== EF1alpha, Elongation factor 1-alpha in Ixodes ricinus ==

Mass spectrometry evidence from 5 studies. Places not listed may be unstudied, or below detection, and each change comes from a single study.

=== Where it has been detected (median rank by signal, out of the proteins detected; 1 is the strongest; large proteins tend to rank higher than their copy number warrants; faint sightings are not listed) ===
* midgut  no. 40 of 810 (4 studies, 27 to 200)
* hemocytes  no. 110 of 220 (1 study)

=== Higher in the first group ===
* 11 days after detachment vs unfed — midgut of adult female Ixodes ricinus ticks — 2.1-fold (n=3)